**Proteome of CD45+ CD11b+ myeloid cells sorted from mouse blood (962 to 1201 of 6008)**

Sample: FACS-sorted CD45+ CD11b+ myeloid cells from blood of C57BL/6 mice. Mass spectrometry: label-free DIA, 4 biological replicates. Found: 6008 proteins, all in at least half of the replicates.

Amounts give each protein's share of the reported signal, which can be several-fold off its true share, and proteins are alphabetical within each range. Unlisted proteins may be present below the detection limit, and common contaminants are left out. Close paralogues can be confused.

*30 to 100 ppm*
gene,accession,name
Abi1,Q8CBW3,Abl interactor 1
Acaa1a,Q921H8,"3-ketoacyl-CoA thiolase A, peroxisomal"
Acaca,Q5SWU9,Acetyl-CoA carboxylase 1
Acadl,A0A0R4J083,"Long-chain specific acyl-CoA dehydrogenase, mitochondrial"
Acadvl,P50544,"Very long-chain specific acyl-CoA dehydrogenase, mitochondrial"
Acap1,Q8K2H4,"Arf-GAP with coiled-coil, ANK repeat and PH domain-containing protein 1"
Acer3,Q9D099,Alkaline ceramidase 3
Acsl1,P41216,Long-chain-fatty-acid--CoA ligase 1
Acss2,Q9QXG4,"Acetyl-coenzyme A synthetase, cytoplasmic"
Adss2,P46664,Adenylosuccinate synthetase isozyme 2
Ahsa1,Q8BK64,Activator of 90 kDa heat shock protein ATPase homolog 1
Aimp1,P31230,Aminoacyl tRNA synthase complex-interacting multifunctional protein 1
Akr1a1,Q9JII6,Aldo-keto reductase family 1 member A1
Ap2a2,P17427,AP-2 complex subunit alpha-2
Ap2m1,P84091,AP-2 complex subunit mu
Ap3d1,O54774,AP-3 complex subunit delta-1
Apobr,Q8VBT6,Apolipoprotein B receptor
Arf4,P61750,ADP-ribosylation factor 4
Arhgap10,Q6Y5D8,Rho GTPase-activating protein 10
Arhgap25,Q8BYW1,Rho GTPase-activating protein 25
Arhgap4,Q80Z68,Rho GTPase activating protein 4
Arhgef2,Q60875,Rho guanine nucleotide exchange factor 2
Arhgef6,Q8K4I3,Rho guanine nucleotide exchange factor 6
Asns,Q61024,Asparagine synthetase [glutamine-hydrolyzing]
Atp5f1c,Q91VR2,"ATP synthase F(1) complex subunit gamma, mitochondrial"
Atp5pb,Q9CQQ7,"ATP synthase peripheral stalk subunit b, mitochondrial"
Atp6ap1,Q9R1Q9,V-type proton ATPase subunit S1
Aup1,P70295,Lipid droplet-regulating VLDL assembly factor AUP1
Bicral,Q8CHH5,BRD4-interacting chromatin-remodeling complex-associated protein-like
Bud31,Q6PGH1,Protein BUD31 homolog
Cad,B2RQC6,Multifunctional protein CAD
Cand1,Q6ZQ38,Cullin-associated NEDD8-dissociated protein 1
Capn2,O08529,Calpain-2 catalytic subunit
Capns1,O88456,Calpain small subunit 1
Casc3,Q8K3W3,Protein CASC3
Cavin2,Q63918,Caveolae-associated protein 2
Ccar2,Q8VDP4,Cell cycle and apoptosis regulator protein 2
Cct2,P80314,T-complex protein 1 subunit beta
Cdc37,Q61081,Hsp90 co-chaperone Cdc37
Cfp,P11680,Properdin
Cmpk1,Q9DBP5,UMP-CMP kinase
Cmpk2,Q3U5Q7,"UMP-CMP kinase 2, mitochondrial"
Cndp2,Q9D1A2,Cytosolic non-specific dipeptidase
Cog8,Q9JJA2,Conserved oligomeric Golgi complex subunit 8
Col11a1,Q61245,Collagen alpha-1(XI) chain
Colgalt1,Q8K297,Procollagen galactosyltransferase 1
Cox4i1,P19783,"Cytochrome c oxidase subunit 4 isoform 1, mitochondrial"
Cpq,Q9WVJ3,Carboxypeptidase Q
Crtac1,Q8R555,Cartilage acidic protein 1
Csde1,Q91W50,Cold shock domain-containing protein E1
Ctsa,P16675,Lysosomal protective protein
Cybc1,Q3TYS2,Cytochrome b-245 chaperone 1
Cyria,Q8BHZ0,CYFIP-related Rac1 interactor A
Dbnl,Q62418,Drebrin-like protein
Ddx21,Q9JIK5,Nucleolar RNA helicase 2
Ddx46,Q569Z5,Probable ATP-dependent RNA helicase DDX46
Dek,Q7TNV0,Protein DEK
Dera,Q91YP3,Deoxyribose-phosphate aldolase
Dhrs1,Q99L04,Dehydrogenase/reductase SDR family member 1
Dnmt1,P13864,DNA (cytosine-5)-methyltransferase 1
Dpp9,Q8BVG4,Dipeptidyl peptidase 9
Dpysl2,O08553,Dihydropyrimidinase-related protein 2
Dpysl3,Q62188,Dihydropyrimidinase-related protein 3
Ecpas,Q6PDI5,Proteasome adapter and scaffold protein ECM29
Eea1,Q8BL66,Early endosome antigen 1
Eftud2,O08810,116 kDa U5 small nuclear ribonucleoprotein component
Egfr,Q01279,Epidermal growth factor receptor
Eif2s2,Q99L45,Eukaryotic translation initiation factor 2 subunit 2
Eif2s3x,Q9Z0N1,"Eukaryotic translation initiation factor 2 subunit 3, X-linked"
Eif3a,P23116,Eukaryotic translation initiation factor 3 subunit A
Eif3b,Q8JZQ9,Eukaryotic translation initiation factor 3 subunit B
Eif3e,P60229,Eukaryotic translation initiation factor 3 subunit E
Eif4b,Q8BGD9,Eukaryotic translation initiation factor 4B
Emb,P21995,Embigin
Erap1,Q9EQH2,Endoplasmic reticulum aminopeptidase 1
Fadd,Q61160,FAS-associated death domain protein
Fasn,P19096,Fatty acid synthase
Fbl,P35550,rRNA 2'-O-methyltransferase fibrillarin
Fkbp2,P45878,Peptidyl-prolyl cis-trans isomerase FKBP2
Fkbp4,P30416,Peptidyl-prolyl cis-trans isomerase FKBP4
Flot1,O08917,Flotillin-1
Fmnl2,A2APV2,Formin-like protein 2
Fn1,A0A087WR50,Fibronectin
Fnbp1,Q80TY0,Formin-binding protein 1
Fubp1,A0A0G2JGW9,Far upstream element-binding protein 1
G3bp1,P97855,Ras GTPase-activating protein-binding protein 1
Gbp3,Q61107,Guanylate-binding protein 3
Glrx3,Q9CQM9,Glutaredoxin-3
Gmps,Q3THK7,GMP synthase [glutamine-hydrolyzing]
Gna13,P27601,Guanine nucleotide-binding protein subunit alpha-13
Gnai3,Q9DC51,Guanine nucleotide-binding protein G(i) subunit alpha-3
Gpx3,P46412,Glutathione peroxidase 3
Grb2,Q60631,Growth factor receptor-bound protein 2
Gyg1,Q9R062,Glycogenin-1
Gys1,Q9Z1E4,"Glycogen [starch] synthase, muscle"
Heatr5b,Q8C547,HEAT repeat-containing protein 5B
Htatip2,Q9Z2G9,Protein HTATIP2
Ifi204,P0DOV2,Interferon-activable protein 204
Igfbp3,P47878,Insulin-like growth factor-binding protein 3
Igfbp5,Q07079,Insulin-like growth factor-binding protein 5
Ighg2c,A0A0A6YY53,Immunoglobulin heavy constant gamma 2C
Iqsec1,Q8R0S2,IQ motif and SEC7 domain-containing protein 1
Irgm2,A0A140LIF8,Immunity-related GTPase family M protein 2
Itga4,Q00651,Integrin alpha-4
Itgb1,P09055,Integrin beta-1
Itih1,Q61702,Inter-alpha-trypsin inhibitor heavy chain H1
Itsn2,B2RR82,Intersectin 2
Kars1,Q8R2P8,Lysine--tRNA ligase
Kcnab2,Q3UPV6,Voltage-gated potassium channel subunit beta-2
Klc1,A0A5F8MPZ2,Kinesin light chain
Lgals1,P16045,Galectin-1
Lgals9,O08573,Galectin-9
Luc7l2,Q7TNC4,Putative RNA-binding protein Luc7-like 2
Mad1l1,Q9WTX8,Mitotic spindle assembly checkpoint protein MAD1
Manf,Q9CXI5,Mesencephalic astrocyte-derived neurotrophic factor
Map3k5,O35099,Mitogen-activated protein kinase kinase kinase 5
Mapkapk2,P49138,MAP kinase-activated protein kinase 2
Mapre2,Q8R001,Microtubule-associated protein RP/EB family member 2
Mat2a,Q3THS6,S-adenosylmethionine synthase isoform type-2
Mcm3ap,Q9WUU9,Germinal-center associated nuclear protein
Mgl2,Q8JZN1,Macrophage galactose N-acetyl-galactosamine specific lectin 2
Micu2,Q8CD10,"Calcium uptake protein 2, mitochondrial"
Mndal,D0QMC3,Myeloid cell nuclear differentiation antigen-like protein
Mstn,O08689,Growth/differentiation factor 8
Myo18a,Q9JMH9,Unconventional myosin-XVIIIa
Myo1d,Q5SYD0,Unconventional myosin-Id
Nans,Q99J77,N-acetylneuraminate-9-phosphate synthase
Naxd,Q9CZ42,ATP-dependent (S)-NAD(P)H-hydrate dehydratase
Ndc1,Q8VCB1,Nucleoporin NDC1
Ndufb9,Q9CQJ8,NADH dehydrogenase [ubiquinone] 1 beta subcomplex subunit 9
Nhlrc2,Q8BZW8,NHL repeat-containing protein 2
Niban1,Q3UW53,Protein Niban 1
Nt5c3a,Q9D020,Cytosolic 5'-nucleotidase 3A
Ola1,Q9CZ30,Obg-like ATPase 1
Oxsr1,Q6P9R2,Serine/threonine-protein kinase OSR1
Pabpc4,A3KFU5,Polyadenylate-binding protein
Pcyox1l,Q8C7K6,Prenylcysteine oxidase 1-like
Pdcd10,Q8VE70,Programmed cell death protein 10
Pds5b,Q4VA53,Sister chromatid cohesion protein PDS5 homolog B
Pdxk,Q8K183,Pyridoxal kinase
Phf20l1,A0A2R8VHV1,PHD finger protein 20-like protein 1
Pik3r1,P26450,Phosphatidylinositol 3-kinase regulatory subunit alpha
Pitpnb,P53811,Phosphatidylinositol transfer protein beta isoform
Poc5,Q9DBS8,Centrosomal protein POC5
Por,P37040,NADPH--cytochrome P450 reductase
Ppid,Q9CR16,Peptidyl-prolyl cis-trans isomerase D
Ppp2cb,P62715,Serine/threonine-protein phosphatase 2A catalytic subunit beta isoform
Ppp2r2a,Q6P1F6,Serine/threonine-protein phosphatase 2A 55 kDa regulatory subunit B alpha isoform
Ppp2r5a,Q6PD03,Serine/threonine-protein phosphatase 2A 56 kDa regulatory subunit alpha isoform
Ppp3ca,P63328,Protein phosphatase 3 catalytic subunit alpha
Pram1,Q6BCL1,PML-RARA-regulated adapter molecule 1
Prep,Q9QUR6,Prolyl endopeptidase
Prkcb,P68404,Protein kinase C beta type
Prpf19,Q99KP6,Pre-mRNA-processing factor 19
Psmc1,P62192,26S proteasome regulatory subunit 4
Psmc2,P46471,26S proteasome regulatory subunit 7
Psmd1,Q3TXS7,26S proteasome non-ATPase regulatory subunit 1
Psmd11,Q8BG32,26S proteasome non-ATPase regulatory subunit 11
Psmd12,Q9D8W5,26S proteasome non-ATPase regulatory subunit 12
Psmd3,P14685,26S proteasome non-ATPase regulatory subunit 3
Psmd6,Q99JI4,26S proteasome non-ATPase regulatory subunit 6
Psme1,P97371,Proteasome activator complex subunit 1
Psme2,P97372,Proteasome activator complex subunit 2
Psme3,P61290,Proteasome activator complex subunit 3
Pygb,Q8CI94,"Glycogen phosphorylase, brain form"
Rab6a,P35279,Ras-related protein Rab-6A
Rars1,Q9D0I9,"Arginine--tRNA ligase, cytoplasmic"
Rbbp4,Q60972,Histone-binding protein RBBP4
Rbm14,Q8C2Q3,RNA-binding protein 14
Rbm39,Q8VH51,RNA-binding protein 39
Rbm8a,Q9CWZ3,RNA-binding protein 8A
Rcc1,Q8VE37,Regulator of chromosome condensation
Rdx,P26043,Radixin
Reps1,O54916,RalBP1-associated Eps domain-containing protein 1
Rfc4,Q99J62,Replication factor C subunit 4
Rgs14,P97492,Regulator of G-protein signaling 14
Rnase4,Q9JJH1,Ribonuclease 4
Robo2,Q7TPD3,Roundabout homolog 2
Rpl8,P62918,Large ribosomal subunit protein uL2
Rpl9,P51410,Large ribosomal subunit protein uL6
Rpsa,P14206,Small ribosomal subunit protein uS2
Rraga,Q80X95,Ras-related GTP-binding protein A
Rrp1,P56183,Ribosomal RNA processing protein 1 homolog A
Rtcb,Q99LF4,RNA-splicing ligase RtcB homolog
S100a10,P08207,Protein S100-A10
S100a6,P14069,Protein S100-A6
Sacm1l,Q9EP69,Phosphatidylinositol-3-phosphatase SAC1
Sbds,P70122,Ribosome maturation protein SBDS
Serpinh1,P19324,Serpin H1
Sf1,D3YZC9,Splicing factor 1
Sf3b1,Q99NB9,Splicing factor 3B subunit 1
Sf3b3,Q921M3,Splicing factor 3B subunit 3
Shmt2,Q9CZN7,"Serine hydroxymethyltransferase, mitochondrial"
Slc25a24,Q8BMD8,Mitochondrial adenyl nucleotide antiporter SLC25A24
Slc25a4,P48962,ADP/ATP translocase 1
Slc25a51,Q5HZI9,Mitochondrial nicotinamide adenine dinucleotide transporter SLC25A51
Smc3,Q9CW03,Structural maintenance of chromosomes protein 3
Smu1,Q3UKJ7,WD40 repeat-containing protein SMU1
Snrpg,P62309,Small nuclear ribonucleoprotein G
Snu13,Q9D0T1,NHP2-like protein 1
Snx2,Q9CWK8,Sorting nexin-2
Snx27,Q3UHD6,Sorting nexin-27
Snx6,Q6P8X1,Sorting nexin-6
Sod1,P08228,Superoxide dismutase [Cu-Zn]
Spi1,P17433,Transcription factor PU.1
Srd5a3,Q9WUP4,Polyprenal reductase
Sri,Q6P069,Sorcin
Srsf6,Q3TWW8,Serine/arginine-rich splicing factor 6
Stat4,Q3V157,Signal transducer and activator of transcription
Stk10,O55098,Serine/threonine-protein kinase 10
Stk38,Q91VJ4,Serine/threonine-protein kinase 38
Stx7,O70439,Syntaxin-7
Sumo1,P63166,Small ubiquitin-related modifier 1
Svil,E9Q3Z5,Supervillin
Syk,P48025,Tyrosine-protein kinase SYK
Thada,A8C756,tRNA (32-2'-O)-methyltransferase regulator THADA
Tmco1,Q921L3,Calcium load-activated calcium channel
Tmed9,Q99KF1,Transmembrane emp24 domain-containing protein 9
Tmt1a,Q8C6B0,Methyltransferase like 7A1
Tmx3,Q8BXZ1,Protein disulfide-isomerase TMX3
Tnfaip8,Q921Z5,Tumor necrosis factor alpha-induced protein 8
Tnpo1,Q8BFY9,Transportin-1
Tomm40,Q9QYA2,Mitochondrial import receptor subunit TOM40 homolog
Top1,Q04750,DNA topoisomerase 1
Tor1aip1,Q921T2,Torsin-1A-interacting protein 1
Tor1b,Q9ER41,Torsin-1B
Trappc12,Q8K2L8,Trafficking protein particle complex subunit 12
Txnrd1,Q9JMH6,"Thioredoxin reductase 1, cytoplasmic"
Uggt1,Q6P5E4,UDP-glucose:glycoprotein glucosyltransferase 1
Upf2,A2AT37,Regulator of nonsense transcripts 2
Uqcrc2,Q9DB77,"Cytochrome b-c1 complex subunit 2, mitochondrial"
Usp14,Q9JMA1,Ubiquitin carboxyl-terminal hydrolase 14
Vps51,Q3UVL4,Vacuolar protein sorting-associated protein 51 homolog
Wars1,P32921,"Tryptophan--tRNA ligase, cytoplasmic"
Ykt6,Q9CQW1,Synaptobrevin homolog YKT6
Ywhag,P61982,14-3-3 protein gamma
Zc3h15,Q3TIV5,Zinc finger CCCH domain-containing protein 15
Zcchc8,Q9CYA6,Zinc finger CCHC domain-containing protein 8
Zfand6,Q9DCH6,AN1-type zinc finger protein 6
Zyx,Q62523,Zyxin